## TGGT1_239740 (Dense granule protein GRA14) in Toxoplasma gondii

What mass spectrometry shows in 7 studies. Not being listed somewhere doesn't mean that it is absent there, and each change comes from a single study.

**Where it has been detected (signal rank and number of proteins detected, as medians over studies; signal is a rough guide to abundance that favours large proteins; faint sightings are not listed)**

- cultured cells: no. 260 of 2600 (1 study)
- tachyzoites: no. 830 of 4400 (3 studies, 450 to 920)

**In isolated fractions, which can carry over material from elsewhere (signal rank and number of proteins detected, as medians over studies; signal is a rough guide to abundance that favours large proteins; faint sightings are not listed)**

- tachyzoites, secreted proteins: no. 77 of 610 (1 study)
- tachyzoites, exosomes: no. 59 of 320 (1 study)
- tachyzoites, ectosomes: no. 61 of 230 (1 study)
- tachyzoites, vesicle-depleted supernatant: no. 110 of 510 (1 study)
- tachyzoites, cytoskeleton: no. 220 of 980 (1 study)

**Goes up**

- Toxoplasma gondii infection vs uninfected, in cultured human cells: quantified only in infected (n=6)
- iron depletion (deferoxamine) vs control, in Toxoplasma gondii GT1 tachyzoites purified from infected human foreskin fibroblast cultures: 1.7-fold (n=3)